ZMO1860 – VIT family protein, Zymomonas mobilis

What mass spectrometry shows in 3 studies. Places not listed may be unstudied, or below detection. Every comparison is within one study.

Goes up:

Zymomonas mobilis ZM4 cells grown in minimal medium with glucose vs Zymomonas mobilis ZM4 cells grown in rich medium with glucose | minimal vs rich medium, anaerobic, growth phase | quantified only in MMG anaerobic growth (n=3)

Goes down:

Zymomonas mobilis ZM4 cultures in minimal glucose medium | oxygen exposure for 60 min vs anaerobic time zero | 1.6× (n=3)
Zymomonas mobilis ZM4 cultures in minimal glucose medium | oxygen exposure for 120 min vs anaerobic time zero | 2.8× (n=3)
anaerobic minimal-medium cultures of Zymomonas mobilis ZM4 grown on glucose | ammonium-limited shift to N2 fixation (1 h) vs ammonium-replete control at 1 h | 1.7× (n=2)
anaerobic minimal-medium cultures of Zymomonas mobilis ZM4 grown on glucose | 6 h vs first sample during ammonium-limited shift to N2 fixation | 2.1× (n=3)